## Protein composition of human milk serum from healthy mothers in the third month of lactation

Breast milk was collected from healthy mothers in the third month after birth, when milk has matured, and pooled per mother. Fat was removed by low-speed centrifugation, and the skimmed milk was ultracentrifuged to pellet casein micelles, leaving the milk serum (whey) for analysis. Milk serum proteins come partly from synthesis in the mammary gland and partly from transfer out of the mother's blood.

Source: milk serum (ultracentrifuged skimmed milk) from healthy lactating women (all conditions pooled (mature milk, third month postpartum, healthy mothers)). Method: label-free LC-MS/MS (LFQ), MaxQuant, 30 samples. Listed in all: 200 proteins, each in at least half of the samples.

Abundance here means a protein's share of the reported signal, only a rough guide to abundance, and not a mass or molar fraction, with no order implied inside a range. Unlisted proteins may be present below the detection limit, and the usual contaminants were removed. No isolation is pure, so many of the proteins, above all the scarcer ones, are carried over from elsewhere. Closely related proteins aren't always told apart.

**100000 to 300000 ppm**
- Albumin (ALB) [P02768]; annotated in: secreted
- Alpha-lactalbumin (LALBA) [P00709]; annotated in: secreted
- Lactotransferrin (LTF) [P02788]; annotated in: secreted and cytoplasmic granule

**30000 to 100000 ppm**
- Immunoglobulin heavy constant alpha 1 (IGHA1) [P01876]; annotated in: secreted and cell membrane
- Polymeric immunoglobulin receptor (PIGR) [P01833]; annotated in: cell membrane and secreted

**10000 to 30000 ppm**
- Bile salt-activated lipase (CEL) [P19835]; annotated in: secreted
- Alpha-S1-casein (CSN1S1) [P47710]; annotated in: secreted
- Beta-casein (CSN2) [P05814]; annotated in: secreted
- IGK@ protein (IGK@) [Q6PIL8]
- Ig-like domain-containing protein (Q8NEJ1)
- Osteopontin (SPP1) [P10451]; annotated in: secreted

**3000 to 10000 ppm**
- Monocyte differentiation antigen CD14 (CD14) [P08571]; annotated in: cell membrane and secreted
- Clusterin (CLU) [P10909]; annotated in: secreted and cytoplasm
- Fatty acid-binding protein, heart (FABP3) [P05413]; annotated in: cytoplasm
- Haptoglobin (HP) [P00738]; annotated in: secreted
- Immunoglobulin J chain (JCHAIN) [P01591]; annotated in: secreted
- Macrophage mannose receptor 1 (MRC1) [P22897]; annotated in: endosome membrane and cell membrane
- Alpha-1-antitrypsin (SERPINA1) [P01009]; annotated in: secreted and endoplasmic reticulum
- Xanthine dehydrogenase/oxidase (XDH) [P47989]; annotated in: cytoplasm and peroxisome

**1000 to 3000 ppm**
- Actin, cytoplasmic 1 (ACTB) [P60712]; annotated in: cytoplasm and cytoskeleton
- Beta-2-microglobulin (B2M) [P61769]; annotated in: secreted and cell surface
- Butyrophilin subfamily 1 member A1 (BTN1A1) [Q13410]; annotated in: membrane and secreted
- Complement C3 (C3) [P01024]; annotated in: secreted and cell surface
- Alpha-enolase (ENO1) [P06733]; annotated in: cytoplasm and cell membrane
- Vitamin D-binding protein (HEL-S-51) [V9HWI6]
- Immunoglobulin heavy constant gamma 1 (IGHG1) [P01857]; annotated in: secreted and cell membrane
- Alpha-1-antichymotrypsin (SERPINA3) [P01011]; annotated in: secreted
- Serotransferrin (TF) [P02787]; annotated in: secreted

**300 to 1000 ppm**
- Fructose-bisphosphate aldolase A (ALDOA) [P04075]; annotated in: cytoplasm and myofibril
- Alpha-amylase 2B (AMY2B/AMY2A) [P19961]; annotated in: secreted
- Apolipoprotein A-I (APOA1) [P02647]; annotated in: secreted
- Apolipoprotein B-100 (APOB) [P04114]; annotated in: cytoplasm and secreted
- Zinc-alpha-2-glycoprotein (AZGP1) [P25311]; annotated in: secreted
- Complement C4-B (C4B) [P0C0L5]; annotated in: secreted and synapse
- Chordin-like protein 2 (CHRDL2) [Q6WN34]; annotated in: secreted and cytoplasm
- Cytosolic non-specific dipeptidase (CNDP2) [Q96KP4]; annotated in: cytoplasm
- Kappa-casein (CSN3) [P07498]; annotated in: secreted
- Cystatin-C (CST3) [P01034]; annotated in: secreted
- Fatty acid synthase (FASN) [P49327]; annotated in: cytoplasm and melanosome
- Gelsolin (GSN) [P06396]; annotated in: cytoplasm and cytoskeleton
- Heat shock protein HSP 90-alpha (HSP90AA1) [Q76LV2]; annotated in: nucleus and cytoplasm
- IGH@ protein (IGH@) [Q6P089]
- IGL@ protein (IGL@) [Q8N355]
- Immunoglobulin lambda-1 light chain (IGLL5) [P0DOX8]; annotated in: secreted and cell membrane
- Inter-alpha-trypsin inhibitor heavy chain H4 (ITIH4) [Q14624]; annotated in: secreted
- L-lactate dehydrogenase B chain (LDHB) [P07195]; annotated in: cytoplasm and mitochondrion
- Galectin-3-binding protein (LGALS3BP) [Q08380]; annotated in: secreted and extracellular space
- Leucine-rich alpha-2-glycoprotein (LRG1) [P02750]; annotated in: secreted
- Lysozyme C (LYZ) [P61626]; annotated in: secreted
- Nucleobindin-1 (NUCB1) [Q02818]; annotated in: Golgi and cytoplasm
- Nucleobindin-2 (NUCB2) [P80303]; annotated in: Golgi and membrane
- Alpha-1-acid glycoprotein 1 (ORM1) [P02763]; annotated in: secreted
- Prosaposin (PSAP) [P07602]; annotated in: lysosome and secreted
- UTP--glucose-1-phosphate uridylyltransferase (UGP2) [Q16851]; annotated in: cytoplasm

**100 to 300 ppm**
- GCT-A5 heavy chain variable region (A0A0X9T0H6)
- Alpha-1B-glycoprotein (A1BG) [P04217]; annotated in: secreted
- Rheumatoid factor RF-IP12 (A2J1M8)
- Alpha-2-HS-glycoprotein (AHSG) [P02765]; annotated in: secreted
- Apolipoprotein A-II (APOA2) [P02652]; annotated in: secreted
- Beta-2-glycoprotein 1 (APOH) [P02749]; annotated in: secreted
- Rho GDP-dissociation inhibitor 1 (ARHGDIA) [P52565]; annotated in: cytoplasm
- Carbonic anhydrase 6 (CA6) [P23280]; annotated in: secreted
- Calmodulin-3 (CALM3/CALM2/CALM1) [P0DP25]; annotated in: cytoplasm and cytoskeleton
- Complement factor B (CFB) [P00751]; annotated in: secreted and cell surface
- Ceruloplasmin (CP) [P00450]; annotated in: secreted
- Uncharacterized protein DKFZp686K18196 (DKFZp686K18196) [Q6N092]
- Pro-epidermal growth factor (EGF) [P01133]; annotated in: membrane
- Ezrin (EZR) [P15311]; annotated in: apical cell membrane and cell projection
- Follistatin-related protein 1 (FSTL1) [Q12841]; annotated in: secreted
- Glyceraldehyde-3-phosphate dehydrogenase (GAPDH) [P04406]; annotated in: cytoplasm and cytosol
- Rab GDP dissociation inhibitor beta (GDI2) [P50395]; annotated in: cytoplasm and membrane
- Endoplasmic reticulum chaperone BiP (HSPA5) [Q0VCX2]; annotated in: endoplasmic reticulum and melanosome
- Heat shock cognate 71 kDa protein (HSPA8) [P19120]; annotated in: cytoplasm and melanosome
- Insulin-like growth factor-binding protein 2 (IGFBP2) [P18065]; annotated in: secreted
- Immunoglobulin heavy constant mu (IGHM) [P01871]; annotated in: secreted and cell membrane
- Kallikrein-6 (KLK6) [Q92876]; annotated in: secreted and nucleus
- Kininogen-1 (KNG1) [P01042]; annotated in: secreted and extracellular space
- Lactoperoxidase (LPO) [P22079]; annotated in: secreted and cytoplasm
- Myristoylated alanine-rich C-kinase substrate (MARCKS) [P29966]; annotated in: cell membrane and cytoplasm
- MFGE8 [B3KTQ2]
- Mucin-1 (MUC1) [P15941]; annotated in: apical cell membrane and secreted
- Na(+)/H(+) exchange regulatory cofactor NHE-RF1 (NHERF1) [O14745]; annotated in: cytoplasm and apical cell membrane
- Protein disulfide-isomerase (P4HB) [P07237]; annotated in: endoplasmic reticulum and melanosome
- Parkinson disease protein 7 (PARK7) [Q99497]; annotated in: cell membrane and cytoplasm
- Phosphoglucomutase-1 (PGM1) [P36871]; annotated in: cytoplasm
- Perilipin-2 (PLIN2) [Q99541]; annotated in: membrane and lipid droplet
- Peptidyl-prolyl cis-trans isomerase A (PPIA) [P62937]; annotated in: cytoplasm and secreted
- Peroxiredoxin-1 (PRDX1) [Q06830]; annotated in: cytoplasm and melanosome
- Glucosidase 2 subunit beta (PRKCSH) [P14314]; annotated in: endoplasmic reticulum
- Sulfhydryl oxidase 1 (QSOX1) [O00391]; annotated in: Golgi and secreted
- IgG L chain (S6AWF4)
- Syndecan-4 (SDC4) [P31431]; annotated in: membrane and secreted
- 45 kDa calcium-binding protein (SDF4) [Q9BRK5]; annotated in: Golgi and cytoplasm
- Antithrombin-III (SERPINC1) [P01008]; annotated in: secreted and extracellular space
- Alpha-2-antiplasmin (SERPINF2) [P08697]; annotated in: secreted
- Plasma protease C1 inhibitor (SERPING1) [P05155]; annotated in: secreted
- Transcobalamin-1 (TCN1) [P20061]; annotated in: secreted
- Transketolase (TKT) [P29401]
- Triosephosphate isomerase (TPI1) [P60174]; annotated in: cytoplasm
- Rheumatoid factor D5 light chain (V-kappa-3) [A0N5G5]
- Vitronectin (VTN) [P04004]; annotated in: secreted and extracellular space
- 14-3-3 protein epsilon (YWHAE) [P62261]; annotated in: nucleus and cytoplasm
- 14-3-3 protein zeta/delta (YWHAZ) [P63103]; annotated in: cytoplasm and melanosome

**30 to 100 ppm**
- GCT-A5 light chain variable region (A0A0X9UWL5)
- IBM-B2 heavy chain variable region (A0A125QYY9)
- Alpha-2-macroglobulin (A2M) [P01023]; annotated in: secreted
- Cytoplasmic aconitate hydratase (ACO1) [P21399]; annotated in: cytoplasm and cytosol
- Alpha-actinin-4 (ACTN4) [O43707]; annotated in: nucleus and cytoplasm
- Aldo-keto reductase family 1 member A1 (AKR1A1) [P14550]; annotated in: cytoplasm and cytosol
- 4-trimethylaminobutyraldehyde dehydrogenase (ALDH9A1) [P49189]; annotated in: cytoplasm and cytosol
- Apolipoprotein A-IV (APOA4) [P06727]; annotated in: secreted
- Apolipoprotein E (APOE) [P02649]; annotated in: secreted and extracellular space
- Beta-1,4-galactosyltransferase 1 (B4GALT1) [P15291]; annotated in: Golgi and cell membrane
- Calretinin (CALB2) [P22676]; annotated in: synapse and cell projection
- Calreticulin (CALR) [P27797]; annotated in: endoplasmic reticulum and cytoplasm
- Platelet glycoprotein 4 (CD36) [P16671]; annotated in: cell membrane and membrane raft
- CD59 glycoprotein (CD59) [P13987]; annotated in: cell membrane and secreted
- Cofilin-1 (CFL1) [Q5E9F7]; annotated in: nucleus and cytoplasm
- Cathepsin D (CTSD) [P07339]; annotated in: lysosome and melanosome
- Acyl-CoA-binding protein (DBI) [P07108]; annotated in: endoplasmic reticulum and Golgi
- Epithelial discoidin domain-containing receptor 1 (DDR1) [Q08345]; annotated in: cell membrane and secreted
- Desmoplakin (DSP) [P15924]; annotated in: cell junction and desmosome
- Fibrinogen alpha chain (FGA) [P02671]; annotated in: secreted
- N-acetylglucosamine-6-sulfatase (GNS) [P15586]; annotated in: lysosome
- Glutathione synthetase (GSS) [P48637]
- Hemopexin (HPX) [P02790]; annotated in: secreted
- Heat shock protein HSP 90-beta (HSP90AB1) [P08238]; annotated in: cytoplasm and melanosome
- Endoplasmin (HSP90B1) [P14625]; annotated in: endoplasmic reticulum and sarcoplasmic reticulum lumen
- Heat shock 70 kDa protein 6 (HSPA6) [P17066]
- Isocitrate dehydrogenase [NADP] cytoplasmic (IDH1) [O75874]; annotated in: cytoplasm and cytosol
- Immunoglobulin heavy constant gamma 3 (IGHG3) [P01860]; annotated in: secreted and cell membrane
- Immunoglobulin heavy constant gamma 4 (IGHG4) [P01861]; annotated in: secreted and cell membrane
- Immunoglobulin kappa constant (IGKC) [P01834]; annotated in: secreted and cell membrane
- Immunoglobulin kappa variable 1-33 (IGKV1-33/IGKV1D-33) [P01594]; annotated in: secreted and cell membrane
- Immunoglobulin kappa variable 2-28 (IGKV2-28/IGKV2-40/IGKV2D-28/…) [A0A075B6P5]; annotated in: secreted and cell membrane
- Inter-alpha-trypsin inhibitor heavy chain H1 (ITIH1) [P19827]; annotated in: secreted
- Inter-alpha-trypsin inhibitor heavy chain H2 (ITIH2) [P19823]; annotated in: secreted
- Lipoprotein lipase (LPL) [P06858]; annotated in: cell membrane and secreted
- Malate dehydrogenase, cytoplasmic (MDH1) [P40925]; annotated in: cytoplasm and cytosol
- Mucin-4 (MUC4) [A0A0G2JSC3]
- NPC intracellular cholesterol transporter 2 (NPC2) [P61916]; annotated in: secreted and endoplasmic reticulum
- Immunoglobulin alpha-2 heavy chain (P0DOX2); annotated in: secreted and cell membrane
- Immunoglobulin kappa light chain (P0DOX7); annotated in: secreted and cell membrane
- Protein disulfide-isomerase A3 (PDIA3) [P30101]; annotated in: endoplasmic reticulum and melanosome
- Protein disulfide-isomerase A4 (PDIA4) [P13667]; annotated in: endoplasmic reticulum and melanosome
- Phosphoglycerate kinase 1 (PGK1) [P00558]; annotated in: cytoplasm and cytosol
- Perilipin-3 (PLIN3) [O60664]; annotated in: lipid droplet and endosome membrane
- Podocalyxin (PODXL) [O00592]; annotated in: apical cell membrane and cell projection
- Peptidyl-prolyl cis-trans isomerase B (PPIB) [P23284]; annotated in: virion and endoplasmic reticulum
- Peroxiredoxin-2 (PRDX2) [P32119]; annotated in: cytoplasm
- Myosin-reactive immunoglobulin kappa chain variable region (Q9UL85)
- Ras-related protein Rab-1A (RAB1A) [P62820]; annotated in: Golgi and endoplasmic reticulum
- Methanethiol oxidase (SELENBP1) [Q13228]; annotated in: nucleus and cytoplasm
- Kunitz-type protease inhibitor 1 (SPINT1) [O43278]; annotated in: secreted and cytoplasm
- TNC [Q4LE33]
- Tropomyosin 3 (TPM3) [Q5VU61]
- Ubiquitin-like modifier-activating enzyme 1 (UBA1) [P22314]; annotated in: cytoplasm and mitochondrion
- 14-3-3 protein beta/alpha (YWHAB) [P68250]; annotated in: cytoplasm and melanosome

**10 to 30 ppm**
- Angiotensinogen (AGT) [P01019]; annotated in: secreted
- Protein AMBP (AMBP) [P02760]; annotated in: secreted and endoplasmic reticulum
- Amyloid-beta precursor protein (APP) [P05067]; annotated in: cell membrane and membrane
- cDNA FLJ39433 fis, clone PROST2004142, highly similar to GDP-L-fucose synthetase (B3KU96)
- Complement factor I (CFI) [P05156]; annotated in: secreted and extracellular space
- Chloride intracellular channel protein 1 (CLIC1) [O00299]; annotated in: nucleus and cytoplasm
- Cystatin-B (CSTB) [P04080]; annotated in: cytoplasm and nucleus
- N(G),N(G)-dimethylarginine dimethylaminohydrolase 1 (DDAH1) [O94760]
- E1B7J1
- Elongation factor 2 (EEF2) [P13639]; annotated in: cytoplasm and nucleus
- Prothrombin (F2) [P00734]; annotated in: secreted and extracellular space
- Fibrinogen beta chain (FGB) [P02675]; annotated in: secreted
- Fibronectin (FN1) [P02751]; annotated in: secreted and extracellular space
- Folate receptor alpha (FOLR1) [P15328]; annotated in: cell membrane and apical cell membrane
- Tissue alpha-L-fucosidase (FUCA1) [P04066]; annotated in: lysosome
- Golgi membrane protein 1 (GOLM1) [Q8NBJ4]; annotated in: Golgi
- Glucose-6-phosphate isomerase (GPI) [P06744]; annotated in: cytoplasm and secreted
- Junction plakoglobin (JUP) [P14923]; annotated in: cell junction and adherens junction
- Plastin-2 (LCP1) [P13796]; annotated in: cytoplasm and cytoskeleton
- MARCKS-related protein (MARCKSL1) [Q0VBZ9]; annotated in: cytoplasm and cytoskeleton
- Moesin (MSN) [Q2HJ49]; annotated in: cell membrane and cytoplasm
- Nicotinamide phosphoribosyltransferase (NAMPT) [P43490]; annotated in: nucleus and cytoplasm
- Alpha-1-acid glycoprotein 2 (ORM2) [P19652]; annotated in: secreted
- Inorganic pyrophosphatase (PPA1) [Q15181]; annotated in: cytoplasm
- Peroxiredoxin-6 (PRDX6) [P30041]; annotated in: cytoplasm and lysosome
- Myosin-reactive immunoglobulin light chain variable region (Q9UL82)
- Ras-related protein Rab-18 (RAB18) [Q0IIG8]; annotated in: endoplasmic reticulum and Golgi
- Ras-related protein Rab-7a (RAB7A) [P51149]; annotated in: cytoplasmic vesicle and phagosome membrane
- Protein S100-A1 (S100A1) [P23297]; annotated in: cytoplasm and sarcoplasmic reticulum
- Pigment epithelium-derived factor (SERPINF1) [P36955]; annotated in: secreted and melanosome
- Tubulin-specific chaperone A (TBCA) [O75347]; annotated in: cytoplasm and cytoskeleton
- Trans-Golgi network integral membrane protein 2 (TGOLN2) [O43493]; annotated in: cell membrane and Golgi
- Metalloproteinase inhibitor 1 (TIMP1) [P01033]; annotated in: secreted
- Thioredoxin (TXN) [P10599]; annotated in: nucleus and cytoplasm
- Synaptic vesicle membrane protein VAT-1 homolog (VAT1) [Q99536]; annotated in: cytoplasm and mitochondrion
- 14-3-3 protein gamma (YWHAG) [P68252]; annotated in: cytoplasm and cytosol
- 14-3-3 protein eta (YWHAH) [Q04917]

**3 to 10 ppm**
- Cathepsin B (CTSB) [P07858]; annotated in: lysosome and melanosome
- Cathepsin Z (CTSZ) [Q9UBR2]; annotated in: lysosome
- Ephrin type-A receptor 7 (EPHA7) [Q15375]; annotated in: cell membrane
- Plasminogen (PLG) [P00747]; annotated in: secreted
- Ras-related protein Rab-11A (RAB11A/RAB11B) [Q2TA29]; annotated in: cell membrane and endosome membrane

Lactotransferrin, albumin and alpha-lactalbumin lead the list, followed by the polymeric immunoglobulin receptor and IgA heavy chain of the secretory IgA system, with the J chain further down. Albumin is largely carried over from maternal blood. Caseins rank lower than their share of whole milk would suggest, because ultracentrifugation pellets most of the casein micelles. Values are shares of total protein intensity, not absolute amounts, and the 30 samples come from 29 mothers.